# CHI3L1 overexpression in patient-derived human glioblastoma cell lines: proteome changes

CHI3L1 (YKL-40) is a secreted chitinase-like glycoprotein with no enzymatic activity. It is highly expressed in mesenchymal-type glioblastoma and has been proposed as a driver of the tumour-microtube networks that connect glioma cells. Three patient-derived glioblastoma lines grown as neurospheres were stably transduced with either a CHI3L1 overexpression vector or an empty vector, selected with puromycin and sorting. Whole-cell proteomes were then compared by label-free mass spectrometry.

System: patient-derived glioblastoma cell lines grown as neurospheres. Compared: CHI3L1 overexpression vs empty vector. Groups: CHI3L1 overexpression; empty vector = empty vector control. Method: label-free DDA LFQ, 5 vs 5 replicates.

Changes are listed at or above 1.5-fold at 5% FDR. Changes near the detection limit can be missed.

Of 4133 proteins compared, 25 were higher and 7 lower in “CHI3L1 overexpression” than in “empty vector”.

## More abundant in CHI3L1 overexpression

| Symbol | Accession | Protein | Fold change | Replicates agreeing |
| --- | --- | --- | --- | --- |
| SYNM | O15061 | Synemin | 18-fold | 3/3 |
| GSTT1 | P30711 | Glutathione S-transferase theta-1 | 5.9-fold | 2/2 |
| TUBA4A | P68366 | Tubulin alpha-4A chain | 4.3-fold | 2/2 |
| IFIT1 | P09914 | Antiviral innate immune response effector IFIT1 | 3.5-fold | 4/4 |
| PTGS1 | P23219 | Prostaglandin G/H synthase 1 | 3.1-fold | 2/2 |
| MAPK8IP3 | Q9UPT6 | C-Jun-amino-terminal kinase-interacting protein 3 | 3.1-fold | 3/3 |
| RBPMS | Q93062 | RNA-binding protein with multiple splicing | 2.7-fold | 3/3 |
| CPT1C | Q8TCG5 | Palmitoyl thioesterase CPT1C | 2.6-fold | 3/3 |
| LAMC1 | P11047 | Laminin subunit gamma-1 | 2.5-fold | 3/3 |
| PGM2L1 | Q6PCE3 | Glucose 1,6-bisphosphate synthase | 2.4-fold | 5/5 |
| STXBP1 | P61764 | Syntaxin-binding protein 1 | 2.2-fold | 4/4 |
| IQGAP2 | Q13576 | Ras GTPase-activating-like protein IQGAP2 | 2.1-fold | 5/5 |
| SPATS2L | Q9NUQ6 | SPATS2-like protein | 2.1-fold | 5/5 |
| MYH10 | P35580 | Myosin-10 | 2-fold | 5/5 |
| CHPF | Q8IZ52 | Chondroitin sulfate synthase 2 | 1.9-fold | 5/5 |
| PTPRG | P23470 | Receptor-type tyrosine-protein phosphatase gamma | 1.7-fold | 5/5 |
| FKBP14 | Q9NWM8 | Peptidyl-prolyl cis-trans isomerase FKBP14 | 1.6-fold | 5/5 |
| IGFBP2 | P18065 | Insulin-like growth factor-binding protein 2 | 1.6-fold | 5/5 |
| EEA1 | Q15075 | Early endosome antigen 1 | 1.5-fold | 5/5 |
| B2M | P61769 | Beta-2-microglobulin | 1.5-fold | 5/5 |

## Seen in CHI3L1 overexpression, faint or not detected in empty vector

| Gene | Accession | Protein | Replicates detected |
| --- | --- | --- | --- |
| PDGFRB | P09619 | Platelet-derived growth factor receptor beta | 4/5 |
| FABP5 | Q01469 | Fatty acid-binding protein 5 | 5/5 |
| CRELD1 | Q96HD1 | Protein disulfide isomerase CRELD1 | 4/5 |
| CHI3L1 | P36222 | Chitinase-3-like protein 1 | 5/5 |
| MORF4L2 | Q15014 | Mortality factor 4-like protein 2 | 4/5 |

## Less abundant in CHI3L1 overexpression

| Gene name | Accession | Protein | Fold change | Replicates agreeing |
| --- | --- | --- | --- | --- |
| OCIAD2 | Q56VL3 | OCIA domain-containing protein 2 | 21-fold | 2/2 |
| ITGA6 | P23229 | Integrin alpha-6 | 5.4-fold | 2/2 |
| SCD5 | Q86SK9 | Stearoyl-CoA desaturase 5 | 5.1-fold | 2/2 |
| ISYNA1 | Q9NPH2 | Inositol-3-phosphate synthase 1 | 4-fold | 2/2 |
| LDLR | P01130 | Low-density lipoprotein receptor | 2.7-fold | 3/3 |
| DPF3 | Q92784 | Zinc finger protein DPF3 | 1.6-fold | 5/5 |
| GABPA | Q06546 | GA-binding protein alpha chain | 1.5-fold | 5/5 |

CHI3L1 was detected only in the overexpressing cells, which confirms the manipulation. Several proteins that rise, including PDGFRB, laminin gamma-1, IGFBP2 and synemin, are associated with mesenchymal or pericyte-like glioma states. The five samples per group are repeats from only three lines from different patients, and the overexpressing cells are separately selected populations, so differences between lines and transduced pools add variability; the change was weaker in two of the five samples.